**MTFR1L (Mitochondrial fission regulator 1-like), Homo sapiens (entries 1 to 205 of 410)**

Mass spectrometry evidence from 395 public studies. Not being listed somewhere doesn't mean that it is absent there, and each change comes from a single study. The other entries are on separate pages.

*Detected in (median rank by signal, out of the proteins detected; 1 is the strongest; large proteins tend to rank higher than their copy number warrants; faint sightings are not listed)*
* motor cortex [#480 of 3000 (1 study)]
* oral squamous cell carcinoma [#740 of 4600 (1 study)]
* iPSC-derived dopaminergic neurons [#1600 of 8800 (1 study)]
* OVCAR-8 cells [#1600 of 6000 (1 study)]
* left ventricle [#1500 of 5000 (5 studies, 950 to 2500)]
* left ventricle myocardium [#1100 of 2800 (1 study)]
* induced hepatocytes [#1800 of 5900 (1 study)]
* CA1 region of hippocampus [#1700 of 5300 (1 study)]
* OV231 cells [#2100 of 7200 (1 study)]
* entorhinal cortex [#1700 of 4800 (1 study)]
* parietal cortex [#1600 of 3700 (1 study)]
* iPSC-derived endothelial cells [#2100 of 6700 (1 study)]
* mobilized peripheral blood CD34+ cells [#2400 of 8300 (1 study)]
* cardiac organoids [#1900 of 5200 (2 studies, 1500 to 2200)]
* Merkel cell carcinoma xenograft tumor (Homo sapiens with Mus musculus) [#2800 of 11000 (1 study)]
* right atrium [#2000 of 5200 (2 studies, 1700 to 2300)]
* chronic lymphocytic leukemia cells [#1600 of 3000 (1 study)]
* HCA2 fibroblasts [#1300 of 2000 (1 study)]
* glioblastoma primary cells [#1600 of 3200 (1 study)]
* perirhinal cortex [#2100 of 4900 (1 study)]
* hippocampal graft (Homo sapiens with Mus musculus) [#2700 of 7600 (1 study)]
* temporal lobe [#1900 of 3800 (1 study)]
* endometrium [#1900 of 4000 (1 study)]
* pheochromocytoma cells [#1800 of 3600 (1 study)]
* heart left ventricle [#2300 of 5500 (3 studies, 650 to 2300)]
* leukemic stem/progenitor cells [#2800 of 7800 (1 study)]
* adipocytes [#1700 of 3000 (1 study)]
* NCI-H660 cells [#3100 of 9500 (1 study)]
* HMC3 cells [#2900 of 8100 (2 studies, 2700 to 3000)]
* dermal fibroblasts [#2400 of 5900 (3 studies, 2100 to 3200)]
* lung tumor [#2600 of 6800 (2 studies, 1800 to 3500)]
* heart [#2100 of 4400 (3 studies, 1900 to 3000)]
* iPSC-derived cardiomyocytes [#2500 of 6300 (4 studies, 1500 to 3600)]
* frontal cortex [#1900 of 3700 (3 studies, 1100 to 4700)]
* TT cells [#2900 of 8100 (1 study)]
* lentoid bodies [#3000 of 8700 (1 study)]
* hippocampus [#2100 of 4200 (3 studies, 1400 to 2300)]
* cerebellum [#2000 of 3600 (2 studies, 1500 to 2400)]
* QH cells [#2000 of 3500 (1 study)]
* A2780 cells [#2900 of 7600 (2 studies, 1500 to 4400)]
* white matter [#2800 of 6900 (1 study)]
* iPSC-derived midbrain dopaminergic neurons [#2800 of 6800 (2 studies, 2600 to 3000)]
* sensorimotor cortex [#1900 of 3200 (1 study)]
* iPSC-derived astrocytes [#2800 of 6800 (3 studies, 2800 to 4100)]
* premotor cortex [#2100 of 3700 (1 study)]
* LGG275 astrocytoma cells [#2500 of 5300 (1 study)]
* kidney organoids [#2000 of 3500 (1 study)]
* brain [#2300 of 4300 (4 studies, 1600 to 3400)]
* aortic smooth muscle cells [#2500 of 5300 (1 study)]
* iPSC-derived cardiac cells [#2900 of 6800 (1 study)]
* myocardium [#2700 of 6000 (1 study)]
* medulloblastoma [#3100 of 7700 (2 studies, 2600 to 3600)]
* peripheral blood AML blasts [#2600 of 5500 (1 study)]
* CHLA-266 cells [#1900 of 2700 (1 study)]
* diffuse intrinsic pontine glioma cells [#2100 of 3300 (1 study)]
* AML blasts [#2700 of 5800 (2 studies, 2500 to 2900)]
* MEG-01 cells [#3100 of 7300 (2 studies, 1900 to 4300)]
* middle temporal gyrus [#2100 of 3200 (1 study)]
* DKFZ-BT66 cells [#2800 of 5700 (1 study)]
* patient-derived glioblastoma cells [#2400 of 4100 (1 study)]
* iPSC-derived cortical neurons [#2700 of 5500 (2 studies, 2400 to 3000)]
* skin organoid epidermis [#3100 of 7100 (1 study)]
* occipital cortex [#2300 of 3800 (1 study)]
* left atrium [#2700 of 5300 (1 study)]
* neurons [#2800 of 5800 (1 study)]
* jejunal mucosa [#3000 of 6400 (1 study)]
* trophectoderm-like cells [#3500 of 8600 (1 study)]
* skin tumor [#3000 of 6500 (1 study)]
* jejunal enterocytes [#2900 of 6200 (1 study)]
* trophoblast stem cells [#2500 of 4400 (1 study)]
* pancreatic islets [#2700 of 5200 (2 studies, 1700 to 3700)]
* endothelial colony forming cells [#3400 of 8300 (1 study)]
* monocytes [#2200 of 3400 (1 study)]
* colon organoids [#3100 of 6800 (1 study)]
* OVCAR-3 cells [#3500 of 8700 (2 studies, 2500 to 4600)]
* interventricular septum [#2900 of 5400 (1 study)]
* peripheral blood mononuclear cells [#3100 of 6300 (2 studies, 2700 to 3500)]
* peripheral blood leukemia cells [#2900 of 5600 (2 studies, 2800 to 3100)]
* platelets [#2400 of 3800 (2 studies, 2100 to 2700)]
* right atrial appendage [#2500 of 3900 (1 study)]
* cerebral organoids [#3200 of 6500 (6 studies, 2800 to 4300)]
* medulloblastoma tumor [#3600 of 8300 (1 study)]
* EBC-1 cells [#2800 of 5000 (2 studies, 1900 to 3700)]
* cardiac microtissue [#2300 of 3300 (1 study)]
* SEM cells [#3600 of 8100 (1 study)]
* bone marrow plasma cells [#2800 of 4900 (2 studies, 2200 to 3500)]
* OV81.2 cells [#3500 of 7200 (1 study)]
* T47D cells [#2800 of 4700 (2 studies, 2500 to 3100)]
* double-positive cells [#3100 of 5800 (1 study)]
* kidney tubulointerstitium [#3400 of 6800 (1 study)]
* LP-1 cells [#3700 of 8100 (1 study)]
* anterior lens capsule [#3100 of 5500 (1 study)]
* prefrontal cortex [#3800 of 8500 (1 study)]
* kidney cortex [#3300 of 6200 (1 study)]
* astrocytes (Homo sapiens with Human immunodeficiency virus 1 with Severe acute respiratory syndrome coronavirus 2) [#3100 of 5600 (1 study)]
* cortical organoids [#3100 of 5500 (2 studies, 2200 to 4000)]
* iPSC-derived neurons [#3600 of 7500 (4 studies, 2500 to 4000)]
* MD55A3 cells [#3700 of 7700 (1 study)]
* dentate gyrus [#2900 of 4900 (1 study)]
* temporal cortex [#3100 of 5300 (1 study)]
* pancreatic cancer cells [#3400 of 6300 (1 study)]
* astrocytes (Homo sapiens with Severe acute respiratory syndrome coronavirus 2) [#3200 of 5600 (1 study)]
* SUM159PT cells [#3200 of 5600 (1 study)]
* Ramos cells [#3500 of 6800 (1 study)]
* HEK293T cells [#3800 of 7700 (12 studies, middle half 3000 to 5000)]
* prostate cancer cells [#4200 of 9600 (1 study)]
* kidney [#3100 of 5200 (2 studies, 2600 to 3600)]
* colorectal cancer organoids [#3400 of 6300 (2 studies, 3200 to 3700)]
* LNCaP cells [#3700 of 7600 (2 studies, 3700 to 3800)]
* PC-3 cells [#3800 of 7600 (3 studies, 3500 to 5000)]
* CD4+ T cells [#3800 of 7700 (2 studies, 2600 to 5000)]
* mesenchymal stem cells [#3700 of 7200 (2 studies, 2900 to 4400)]
* WaGa cells (Homo sapiens with Merkel cell polyomavirus) [#2700 of 4000 (1 study)]
* skeletal muscle [#3000 of 4600 (2 studies, 2400 to 3500)]
* neural progenitor cells [#3600 of 6700 (2 studies)]
* THP-1 macrophages [#3500 of 6300 (2 studies, 3200 to 3800)]
* breast [#3800 of 7300 (1 study)]
* differentiated neural progenitor cells [#3400 of 5900 (1 study)]
* MRC-5 cells [#3400 of 5900 (1 study)]
* CD34+ hematopoietic stem/progenitor cells [#3700 of 7000 (1 study)]
* MM.1S cells [#3700 of 6900 (4 studies, 3400 to 5300)]
* astrocytes [#3300 of 5600 (1 study)]
* Caco-2 cells (Homo sapiens with Severe acute respiratory syndrome coronavirus 2) [#3100 of 4900 (1 study)]
* THP-1 macrophages (Homo sapiens with Vaccinia virus) [#3800 of 7200 (1 study)]
* A375 cells [#3700 of 6800 (5 studies, 2700 to 4700)]
* 22Rv1 cells [#3800 of 7300 (1 study)]
* HSMM-C3 cells [#2900 of 4100 (1 study)]
* stem cell-derived islets [#3100 of 4700 (1 study)]
* intestinal organoid monolayers (Homo sapiens with microbial community) [#3600 of 6300 (1 study)]
* OPM-2 cells [#4100 of 8100 (1 study)]
* T-ALL cells [#3900 of 7500 (1 study)]
* coronary artery endothelial cells [#3100 of 4800 (1 study)]
* glioblastoma cells [#3800 of 7200 (3 studies, 3100 to 4800)]
* neural stem cells [#4100 of 8400 (2 studies, 4100 to 4200)]
* iPSC-derived retinal pigment epithelium [#3900 of 7600 (1 study)]
* SW620 cells [#4000 of 7900 (1 study)]
* bone marrow mesenchymal stromal cells [#3500 of 5800 (1 study)]
* BT-474 cells [#4000 of 7700 (2 studies, 3000 to 5100)]
* induced neurons [#4000 of 7600 (3 studies, 3000 to 4000)]
* synovial fibroblasts [#3600 of 6000 (1 study)]
* DKFZ-BT40 cells [#3500 of 5600 (1 study)]
* A375R cells [#3500 of 5600 (1 study)]
* embryonic stem cells [#3900 of 7200 (3 studies, 3300 to 4000)]
* monocyte-derived macrophages [#3600 of 6300 (2 studies, 2900 to 4400)]
* glioma stem cells [#4200 of 8500 (2 studies, 3800 to 4700)]
* jejunal enteroids [#3800 of 6700 (1 study)]
* MRC-5 cells (Homo sapiens with Simian adenovirus Y25 with Severe acute respiratory syndrome coronavirus 2) [#3600 of 5900 (1 study)]
* THP-1 cells [#3600 of 5900 (1 study)]
* HepG2 cells [#4200 of 8200 (7 studies, 1500 to 5500)]
* T-REx-293 cells [#4400 of 8900 (1 study)]
* telencephalic organoids [#3600 of 5900 (1 study)]
* luminal progenitor cells [#3600 of 5800 (1 study)]
* organotypic epidermis [#3900 of 6700 (1 study)]
* urinary bladder [#3200 of 4600 (1 study)]
* iPSC-derived neuronal cells [#4100 of 7600 (1 study)]
* adrenal gland [#4000 of 6900 (2 studies, 3000 to 5000)]
* PANC-1 cells [#4200 of 7800 (3 studies, 3500 to 5100)]
* RC-K8 cells [#4200 of 7800 (1 study)]
* MIA PaCa-2 cells [#4000 of 6800 (3 studies, 2900 to 6000)]
* intestinal epithelial cell monolayers [#3600 of 5500 (1 study)]
* SH-SY5Y cells [#4200 of 7500 (9 studies, middle half 3800 to 4800)]
* MCF10A cells [#3800 of 6300 (3 studies, 3700 to 5300)]
* cardiac endothelial cells [#4400 of 8400 (1 study)]
* Hs 578T cells [#3600 of 5500 (1 study)]
* VL-17A cells [#3800 of 6100 (1 study)]
* proximal tubular epithelial cells [#3900 of 6400 (1 study)]
* COR-L24 cells [#4500 of 8500 (1 study)]
* NCI-H929 cells [#4500 of 8500 (1 study)]
* liver endothelial cells [#4500 of 8400 (1 study)]
* cerebral cortex [#3700 of 5600 (3 studies, 3200 to 3900)]
* HEK293 cells [#4400 of 7900 (14 studies, middle half 4000 to 4900)]
* induced pluripotent stem cells [#4400 of 7900 (7 studies, 2900 to 6600)]
* aortic endothelial cells [#4600 of 8600 (1 study)]
* liver [#4000 of 6600 (4 studies, 3300 to 4200)]
* pericytes (Homo sapiens with Severe acute respiratory syndrome coronavirus 2) [#4000 of 6500 (1 study)]
* MDA-MB-231 cells [#4100 of 6600 (7 studies, 3600 to 6200)]
* K562 cells [#4200 of 7100 (11 studies, middle half 3700 to 4600)]
* QBI-293 cells [#4200 of 7000 (1 study)]
* H460 cells [#4000 of 6500 (1 study)]
* JJN-3 cells [#4600 of 8400 (1 study)]
* SW480 cells [#4200 of 7200 (4 studies, 2100 to 4900)]
* SK-BR-3 cells [#3800 of 5700 (2 studies, 3700 to 3800)]
* iPSC-derived myoblasts [#3900 of 5700 (1 study)]
* pericytes (Homo sapiens with Human immunodeficiency virus 1 with Severe acute respiratory syndrome coronavirus 2) [#4100 of 6500 (1 study)]
* Flp-In T-REx 293 cells [#4700 of 8300 (1 study)]
* ovarian tumor [#4400 of 7300 (3 studies, 2700 to 5100)]
* AML cells [#4000 of 6000 (1 study)]
* granulosa cells [#3900 of 5700 (1 study)]
* skin fibroblasts [#4400 of 7300 (2 studies, 3800 to 5000)]
* kidney endothelial cells [#4800 of 8500 (1 study)]
* Ewing sarcoma cells [#4400 of 7300 (1 study)]
* mammary xenograft tumor (Homo sapiens with Mus musculus) [#4700 of 8100 (1 study)]
* NB1 cells [#4700 of 8300 (2 studies, 4000 to 5500)]
* lung endothelial cells [#4800 of 8500 (1 study)]
* cholangiocytes [#4500 of 7500 (1 study)]
* Flp-In 293 cells [#4500 of 7700 (1 study)]
* IMR-90 cells [#4500 of 7500 (1 study)]
* blood outgrowth endothelial cells [#4800 of 8300 (1 study)]
* lung [#5200 of 9800 (2 studies, 4400 to 5900)]
* U2OS cells [#4800 of 8300 (4 studies, 4100 to 5400)]
* articular chondrocytes [#4500 of 7200 (1 study)]
* N/TERT-1 keratinocytes [#4400 of 6900 (1 study)]
* cancer cell lines [#4500 of 7300 (1 study)]
* Huh7 cells [#4800 of 8200 (5 studies, 3800 to 6800)]
* HCT116 cells [#5000 of 8700 (3 studies, 4600 to 6300)]